== Chlorocebus sabaeus POFUT2 (Protein O-fucosyltransferase 2) ==

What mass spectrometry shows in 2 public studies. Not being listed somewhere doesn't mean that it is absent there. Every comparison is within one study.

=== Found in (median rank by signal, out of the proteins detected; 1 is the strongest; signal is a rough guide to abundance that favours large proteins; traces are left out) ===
• COS-7 cells; no. 2200 of 7900 (1 study)
• Vero E6 cells; no. 3400 of 6100 (1 study)
• Vero E6 cells (Chlorocebus sabaeus with Severe acute respiratory syndrome coronavirus 2); no. 3500 of 6100 (1 study)